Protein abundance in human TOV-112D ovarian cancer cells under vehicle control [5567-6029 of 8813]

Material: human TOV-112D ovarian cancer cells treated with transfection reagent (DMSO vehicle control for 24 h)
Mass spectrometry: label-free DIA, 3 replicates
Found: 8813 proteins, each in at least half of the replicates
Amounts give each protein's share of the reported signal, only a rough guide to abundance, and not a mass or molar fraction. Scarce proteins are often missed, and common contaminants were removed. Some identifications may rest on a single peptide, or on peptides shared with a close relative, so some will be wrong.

5567. CC2D1B | 11 ppm
5568. REL | 11 ppm
5569. FIRRM | 11 ppm
5570. DNAJC21 | 11 ppm
5571. SLC12A9 | 11 ppm
5572. GPRIN1 | 11 ppm
5573. TTPAL | 11 ppm
5574. CCDC174 | 11 ppm
5575. TP53I11 | 11 ppm
5576. MSRA | 11 ppm
5577. ARHGAP18 | 11 ppm
5578. POGK | 11 ppm
5579. SLC6A8 | 11 ppm
5580. ACOX3 | 11 ppm
5581. NCEH1 | 11 ppm
5582. ITPR1 | 11 ppm
5583. RNF41 | 11 ppm
5584. STBD1 | 11 ppm
5585. RNASEH2B | 11 ppm
5586. ARMH3 | 11 ppm
5587. IGSF3 | 11 ppm
5588. KIF18B | 11 ppm
5589. SIRT6 | 11 ppm
5590. SELENOT | 11 ppm
5591. UPRT | 11 ppm
5592. GLT8D1 | 11 ppm
5593. ANKRD39 | 11 ppm
5594. PDE4DIP | 11 ppm
5595. TRAPPC9 | 11 ppm
5596. DNAJB5 | 11 ppm
5597. BPGM | 11 ppm
5598. FARP2 | 11 ppm
5599. RFXAP | 11 ppm
5600. MLX | 11 ppm
5601. RIOK1 | 11 ppm
5602. RGS19 | 11 ppm
5603. HGSNAT | 11 ppm
5604. RPP21 | 11 ppm
5605. GNG7 | 11 ppm
5606. WDR47 | 11 ppm
5607. TTC3 | 11 ppm
5608. ALG13 | 11 ppm
5609. MPP2 | 11 ppm
5610. GCC2 | 11 ppm
5611. FN3K | 11 ppm
5612. FBXO17 | 11 ppm
5613. AADAT | 11 ppm
5614. MID1IP1 | 11 ppm
5615. ERFE | 11 ppm, found in 2 of 3
5616. PFKFB3 | 11 ppm
5617. STARD4 | 11 ppm
5618. AGPAT3 | 11 ppm
5619. NOCT | 11 ppm
5620. HIP1 | 11 ppm
5621. UBTD1 | 11 ppm
5622. PTTG1 | 11 ppm
5623. GSKIP | 11 ppm
5624. C3orf38 | 11 ppm
5625. ATP2C1 | 11 ppm
5626. PRKAR2B | 11 ppm
5627. STK25 | 11 ppm
5628. ZNFX1 | 11 ppm
5629. RAB24 | 10 ppm
5630. MTG2 | 10 ppm
5631. PARP10 | 10 ppm
5632. CDCA2 | 10 ppm
5633. COG4 | 10 ppm
5634. MYO18A | 10 ppm
5635. TAF1B | 10 ppm
5636. NBEAL2 | 10 ppm
5637. NFIC | 10 ppm
5638. PNPLA2 | 10 ppm
5639. TUBGCP6 | 10 ppm
5640. PHACTR4 | 10 ppm
5641. LGALS8 | 10 ppm
5642. TAF4 | 10 ppm
5643. MAPK9 | 10 ppm
5644. CLSPN | 10 ppm
5645. MOB2 | 10 ppm
5646. ZSWIM8 | 10 ppm
5647. GON4L | 10 ppm
5648. RHPN2 | 10 ppm
5649. ELOVL1 | 10 ppm
5650. FBXO9 | 10 ppm
5651. PI4K2B | 10 ppm
5652. ACYP2 | 10 ppm
5653. PRRX2 | 10 ppm
5654. WDR37 | 10 ppm
5655. TFDP1 | 10 ppm
5656. ALS2 | 10 ppm
5657. MAPK8 | 10 ppm
5658. PTPRG | 10 ppm
5659. MEX3A | 10 ppm
5660. SLC6A6 | 10 ppm
5661. AHI1 | 10 ppm
5662. PET100 | 10 ppm
5663. IMPACT | 10 ppm
5664. PHF20L1 | 10 ppm
5665. PAN2 | 10 ppm
5666. DEPDC5 | 10 ppm
5667. ERF | 10 ppm
5668. BCL2L1 | 10 ppm
5669. AGAP3 | 10 ppm
5670. MYH11 | 10 ppm
5671. RNF167 | 10 ppm
5672. MARCHF6 | 10 ppm
5673. BET1L | 10 ppm
5674. MT-ND3 | 10 ppm
5675. DGKA | 10 ppm
5676. ENOSF1 | 10 ppm
5677. DRAM2 | 10 ppm
5678. HPS3 | 10 ppm
5679. ZDHHC13 | 10 ppm
5680. TRPT1 | 10 ppm
5681. NAA38 | 10 ppm
5682. FAP | 10 ppm
5683. INTS12 | 10 ppm
5684. FAM111A | 10 ppm
5685. EIF4ENIF1 | 10 ppm
5686. ITFG1 | 10 ppm
5687. CAV1 | 10 ppm
5688. KIAA1191 | 10 ppm
5689. AMMECR1 | 10 ppm
5690. TMEM127 | 10 ppm
5691. TTYH3 | 10 ppm
5692. ARID4B | 10 ppm
5693. RECQL4 | 10 ppm
5694. MACIR | 10 ppm
5695. LGALS3 | 10 ppm
5696. SYNGR1 | 10 ppm
5697. SEC22A | 10 ppm
5698. NCKAP5L | 10 ppm
5699. CLCN5 | 10 ppm
5700. USP1 | 10 ppm
5701. ELP6 | 10 ppm
5702. MAFG | 10 ppm
5703. ATP13A3 | 10 ppm
5704. DNAJC14 | 10 ppm
5705. ATG13 | 10 ppm
5706. EXT2 | 10 ppm
5707. ERC2 | 10 ppm
5708. SPG11 | 10 ppm
5709. HELZ | 10 ppm
5710. VEZT | 10 ppm
5711. IGFBP2 | 10 ppm
5712. CASP9 | 10 ppm
5713. SHTN1 | 10 ppm
5714. LIN52 | 10 ppm
5715. DTNBP1 | 10 ppm
5716. FASTKD3 | 10 ppm
5717. B3GNTL1 | 10 ppm
5718. BSDC1 | 10 ppm
5719. CLGN | 10 ppm
5720. MED28 | 10 ppm
5721. IFT88 | 10 ppm
5722. GPAM | 10 ppm
5723. H3C1/H3-3A/H3-4/… | 10 ppm
5724. PARD6G | 10 ppm
5725. TTC14 | 10 ppm
5726. MTMR10 | 10 ppm
5727. PLPP6 | 10 ppm
5728. CRTC3 | 10 ppm
5729. TMCC1 | 10 ppm
5730. CENPC | 10 ppm
5731. POLR3E | 10 ppm
5732. NUB1 | 10 ppm
5733. B4GALT7 | 10 ppm
5734. CGREF1 | 10 ppm
5735. ZFYVE16 | 9.9 ppm
5736. DCAF6 | 9.9 ppm
5737. RNF34 | 9.9 ppm
5738. BATF3 | 9.9 ppm
5739. HSD17B8 | 9.9 ppm
5740. KANSL2 | 9.9 ppm
5741. PRSS3 | 9.9 ppm
5742. ARMC9 | 9.9 ppm
5743. AHCYL2 | 9.9 ppm
5744. PTPN3 | 9.9 ppm
5745. MSL3 | 9.9 ppm
5746. NCOA2 | 9.9 ppm
5747. VRK3 | 9.9 ppm
5748. PYROXD1 | 9.9 ppm
5749. COL6A1 | 9.9 ppm
5750. ZFP36L2 | 9.9 ppm
5751. ABCD2 | 9.9 ppm
5752. NEK1 | 9.9 ppm
5753. ZNF579 | 9.9 ppm
5754. DMXL2 | 9.9 ppm
5755. PRMT7 | 9.9 ppm
5756. CXXC1 | 9.9 ppm
5757. CCDC91 | 9.9 ppm
5758. GPATCH1 | 9.9 ppm
5759. BIRC5 | 9.9 ppm
5760. APH1B | 9.9 ppm
5761. DCN | 9.9 ppm
5762. ANKRD54 | 9.9 ppm
5763. TMEM38B | 9.9 ppm
5764. CCNT2 | 9.8 ppm
5765. MAPK12 | 9.8 ppm
5766. RNF220 | 9.8 ppm
5767. MCM8 | 9.8 ppm
5768. SLC35A2 | 9.8 ppm
5769. CBR4 | 9.8 ppm
5770. PRKD2 | 9.8 ppm
5771. DCP1B | 9.8 ppm
5772. GSE1 | 9.8 ppm
5773. CDC42EP2 | 9.8 ppm
5774. HMG20B | 9.8 ppm
5775. APC | 9.8 ppm
5776. CCNC | 9.8 ppm
5777. KCTD10 | 9.8 ppm
5778. PDSS1 | 9.8 ppm
5779. PDE4A | 9.8 ppm
5780. MTHFR | 9.8 ppm
5781. GK | 9.8 ppm
5782. PTDSS2 | 9.8 ppm
5783. JADE2 | 9.8 ppm
5784. FGFR1 | 9.8 ppm
5785. TRAPPC6B | 9.8 ppm
5786. ASXL2 | 9.8 ppm
5787. GTPBP3 | 9.7 ppm
5788. SLC25A29 | 9.7 ppm
5789. CEP76 | 9.7 ppm
5790. STX16 | 9.7 ppm
5791. MCRS1 | 9.7 ppm
5792. PIAS4 | 9.7 ppm
5793. UHRF2 | 9.7 ppm
5794. ZBTB1 | 9.7 ppm
5795. ZBED1 | 9.7 ppm
5796. SYNM | 9.7 ppm
5797. KDM4A | 9.7 ppm
5798. POT1 | 9.7 ppm
5799. STK38L | 9.7 ppm
5800. PDPK1 | 9.7 ppm
5801. DENND4C | 9.7 ppm
5802. CTSV | 9.7 ppm
5803. SIVA1 | 9.7 ppm
5804. ZNF592 | 9.7 ppm
5805. APBB1 | 9.7 ppm
5806. CASP2 | 9.6 ppm
5807. ZNF346 | 9.6 ppm
5808. EPM2AIP1 | 9.6 ppm
5809. ACOT11 | 9.6 ppm
5810. SZT2 | 9.6 ppm
5811. SIAE | 9.6 ppm
5812. LXN | 9.6 ppm
5813. HPS6 | 9.6 ppm
5814. TMEM69 | 9.6 ppm
5815. HSCB | 9.6 ppm
5816. BCL11B | 9.6 ppm
5817. TAF1 | 9.6 ppm
5818. CCDC50 | 9.6 ppm
5819. HMGCR | 9.6 ppm
5820. TAF8 | 9.6 ppm
5821. ATP11B | 9.6 ppm
5822. NFX1 | 9.6 ppm
5823. SEPTIN3 | 9.6 ppm
5824. SETX | 9.6 ppm
5825. BTN2A1 | 9.6 ppm
5826. TUBGCP5 | 9.6 ppm
5827. ADD3 | 9.6 ppm
5828. C2orf76 | 9.6 ppm
5829. F8A1 | 9.6 ppm
5830. ADAMTS5 | 9.5 ppm
5831. CLEC11A | 9.5 ppm
5832. OXNAD1 | 9.5 ppm
5833. ENDOV | 9.5 ppm
5834. EML2 | 9.5 ppm
5835. USF2 | 9.5 ppm
5836. JAK1 | 9.5 ppm
5837. CENPK | 9.5 ppm
5838. ALKBH8 | 9.5 ppm
5839. UNC119 | 9.5 ppm
5840. FCHO2 | 9.5 ppm
5841. RNF123 | 9.5 ppm
5842. MED22 | 9.5 ppm
5843. SLC35D1 | 9.5 ppm
5844. ANKS1A | 9.5 ppm
5845. ANKRD50 | 9.5 ppm
5846. PSMC3IP | 9.5 ppm
5847. SMURF2 | 9.5 ppm
5848. GTSE1 | 9.5 ppm
5849. SLC2A6 | 9.5 ppm
5850. ESPL1 | 9.5 ppm
5851. WDR41 | 9.5 ppm
5852. ALG12 | 9.5 ppm
5853. EVI5 | 9.5 ppm
5854. CEP85 | 9.5 ppm
5855. MCL1 | 9.5 ppm
5856. KIF18A | 9.5 ppm
5857. HAUS3 | 9.5 ppm
5858. ING5 | 9.5 ppm
5859. AMDHD1 | 9.5 ppm
5860. RNF170 | 9.4 ppm
5861. ZMIZ2 | 9.4 ppm
5862. MT-ND6 | 9.4 ppm
5863. NFKBIE | 9.4 ppm
5864. ZNF142 | 9.4 ppm
5865. BCORL1 | 9.4 ppm
5866. NMNAT1 | 9.4 ppm
5867. MPLKIP | 9.4 ppm
5868. DYNC2LI1 | 9.4 ppm
5869. GMEB1 | 9.4 ppm
5870. MIER1 | 9.4 ppm
5871. PHF8 | 9.4 ppm
5872. ASF1B | 9.4 ppm
5873. TBCK | 9.4 ppm
5874. NCKIPSD | 9.4 ppm
5875. SENP1 | 9.4 ppm
5876. EXOC6 | 9.4 ppm
5877. HEATR5A | 9.4 ppm
5878. LAMC3 | 9.4 ppm
5879. AKAP13 | 9.4 ppm
5880. CARD19 | 9.4 ppm
5881. PARP4 | 9.4 ppm
5882. BSCL2 | 9.4 ppm
5883. SNIP1 | 9.4 ppm
5884. CEP44 | 9.4 ppm
5885. THAP11 | 9.4 ppm
5886. JUP | 9.4 ppm
5887. MCCC1 | 9.4 ppm
5888. KATNB1 | 9.4 ppm
5889. PPTC7 | 9.4 ppm
5890. RIC8B | 9.3 ppm
5891. PEX13 | 9.3 ppm
5892. FBXO21 | 9.3 ppm
5893. CDK5RAP2 | 9.3 ppm
5894. NFXL1 | 9.3 ppm
5895. SIRT3 | 9.3 ppm
5896. POMT1 | 9.3 ppm
5897. DTX3L | 9.3 ppm
5898. DTX3 | 9.3 ppm
5899. DROSHA | 9.3 ppm
5900. YIPF5 | 9.3 ppm
5901. ZNF451 | 9.3 ppm
5902. SOCS6 | 9.3 ppm
5903. SNAP47 | 9.2 ppm
5904. HLCS | 9.2 ppm
5905. ZNF644 | 9.2 ppm
5906. BPHL | 9.2 ppm
5907. SHISAL2B | 9.2 ppm
5908. SMIM7 | 9.2 ppm
5909. EAPP | 9.2 ppm
5910. SMIM11 | 9.2 ppm
5911. GEMIN7 | 9.2 ppm
5912. ZCCHC4 | 9.2 ppm
5913. TUBB1 | 9.2 ppm
5914. RGP1 | 9.2 ppm
5915. FBXL19 | 9.2 ppm
5916. ARSA | 9.2 ppm
5917. RAB27A | 9.2 ppm
5918. EFR3A | 9.2 ppm
5919. PLEKHM2 | 9.2 ppm
5920. EEF1AKMT2 | 9.2 ppm
5921. FAM193A | 9.2 ppm
5922. BRMS1L | 9.2 ppm
5923. CCDC127 | 9.2 ppm
5924. C6orf89 | 9.2 ppm
5925. HELZ2 | 9.2 ppm
5926. VPS41 | 9.2 ppm
5927. TACC2 | 9.1 ppm
5928. CCN2 | 9.1 ppm
5929. RBM38 | 9.1 ppm
5930. HS2ST1 | 9.1 ppm
5931. BTD | 9.1 ppm
5932. PHF11 | 9.1 ppm, found in 2 of 3
5933. ZNF114 | 9.1 ppm
5934. RANBP9 | 9.1 ppm
5935. PRICKLE3 | 9.1 ppm
5936. PAK1 | 9.1 ppm
5937. ZNF106 | 9.1 ppm
5938. RAD1 | 9.1 ppm
5939. LRRC41 | 9.1 ppm
5940. TRDMT1 | 9.1 ppm
5941. TTC9 | 9.1 ppm
5942. UVRAG | 9.1 ppm
5943. ITFG2 | 9.1 ppm
5944. ILRUN | 9.1 ppm
5945. NT5C3B | 9.1 ppm
5946. KATNAL1 | 9.1 ppm
5947. IL13RA1 | 9.1 ppm
5948. ZNF512B | 9.1 ppm
5949. BRPF1 | 9.1 ppm
5950. KATNA1 | 9.1 ppm
5951. TAPT1 | 9.1 ppm
5952. ZCCHC10 | 9.1 ppm
5953. BIN1 | 9 ppm
5954. NUS1 | 9 ppm
5955. RIPK1 | 9 ppm
5956. MSL2 | 9 ppm
5957. CRIPT | 9 ppm
5958. ELF1 | 9 ppm
5959. VANGL1 | 9 ppm
5960. USP6NL | 9 ppm
5961. UPP1 | 9 ppm
5962. PIP4P2 | 9 ppm
5963. MCM9 | 9 ppm
5964. DYNC2H1 | 9 ppm
5965. ZNF330 | 9 ppm
5966. IFIT3 | 9 ppm
5967. CRACD | 9 ppm
5968. WDR35 | 9 ppm
5969. CBX4 | 9 ppm
5970. GLTP | 8.9 ppm
5971. TSPAN14 | 8.9 ppm
5972. AP5B1 | 8.9 ppm
5973. SMCR8 | 8.9 ppm
5974. NSMCE1 | 8.9 ppm
5975. LRRC4B | 8.9 ppm
5976. TRAPPC8 | 8.9 ppm
5977. ZBTB2 | 8.9 ppm
5978. ZC2HC1A | 8.9 ppm
5979. PTGFRN | 8.9 ppm
5980. ARHGEF12 | 8.9 ppm
5981. MON1B | 8.9 ppm
5982. GLUL | 8.9 ppm
5983. RAB4B | 8.9 ppm
5984. INPP5K | 8.9 ppm
5985. GATAD1 | 8.9 ppm
5986. ZDHHC5 | 8.9 ppm
5987. CTC1 | 8.9 ppm
5988. SETD7 | 8.9 ppm
5989. BTBD1 | 8.9 ppm
5990. XPO6 | 8.8 ppm
5991. NR2F6 | 8.8 ppm
5992. MKNK2 | 8.8 ppm
5993. COX18 | 8.8 ppm
5994. KDM1B | 8.8 ppm
5995. TDRD3 | 8.8 ppm
5996. CABIN1 | 8.8 ppm
5997. HUS1 | 8.8 ppm
5998. ZNF787 | 8.8 ppm
5999. DDB2 | 8.8 ppm
6000. FCGRT | 8.8 ppm
6001. HERC1 | 8.8 ppm
6002. TMEM245 | 8.8 ppm
6003. PSMB9 | 8.8 ppm
6004. DIXDC1 | 8.8 ppm
6005. NF2 | 8.8 ppm
6006. MYCBP2 | 8.8 ppm
6007. KLHL22 | 8.8 ppm
6008. NUDT12 | 8.8 ppm
6009. EPC2 | 8.8 ppm
6010. RGL2 | 8.8 ppm
6011. SAP130 | 8.8 ppm
6012. ACSF3 | 8.8 ppm
6013. UQCC4 | 8.8 ppm
6014. GLCE | 8.8 ppm
6015. MSRB2 | 8.8 ppm
6016. TADA3 | 8.8 ppm
6017. ZFAND3 | 8.7 ppm
6018. RGPD5 | 8.7 ppm
6019. MYO5A | 8.7 ppm
6020. PRMT9 | 8.7 ppm
6021. HOMER3 | 8.7 ppm
6022. MBD1 | 8.7 ppm
6023. KIRREL1 | 8.7 ppm
6024. PET117 | 8.7 ppm
6025. CDC42BPA | 8.7 ppm
6026. TNRC6C | 8.7 ppm
6027. RSBN1 | 8.7 ppm
6028. COQ9 | 8.7 ppm
6029. RAD17 | 8.7 ppm